HDGFL3 – PWWP domain-containing protein, Cavia porcellus [H0VI61]

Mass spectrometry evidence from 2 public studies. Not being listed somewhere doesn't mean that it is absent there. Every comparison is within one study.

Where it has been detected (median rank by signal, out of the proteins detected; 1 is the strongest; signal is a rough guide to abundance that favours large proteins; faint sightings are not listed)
  retina; rank 420 of 6600 (1 study)
  choroid; rank 870 of 6700 (1 study)
  sclera; rank 1500 of 6100 (1 study)

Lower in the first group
  left ventricle free wall of guinea pig hearts | aortic constriction plus isoproterenol heart failure vs sham control | 1.5x (n=4)